Gallus gallus XP_416309.5 cytoskeleton-associated protein 4

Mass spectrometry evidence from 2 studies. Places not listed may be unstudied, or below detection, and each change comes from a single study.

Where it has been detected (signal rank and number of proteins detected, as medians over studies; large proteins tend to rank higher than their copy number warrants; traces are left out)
* DF-1 cells (Gallus gallus with Infectious bursal disease virus): #46 of 2900 (1 study)
* DF-1 cells: #53 of 2800 (1 study)
* upper beak epithelium: #630 of 1500 (1 study)
* egg tooth: #930 of 1400 (1 study)